== XP_017281864.1 (L-lactate dehydrogenase B chain), Kryptolebias marmoratus ==

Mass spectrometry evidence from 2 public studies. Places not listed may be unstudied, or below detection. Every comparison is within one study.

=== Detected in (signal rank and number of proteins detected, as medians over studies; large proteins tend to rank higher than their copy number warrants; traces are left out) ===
  liver; no. 31 of 800 (1 study)
  brain; no. 75 of 810 (1 study)
  gonad; no. 70 of 370 (1 study)
  forebrain; no. 420 of 1200 (1 study)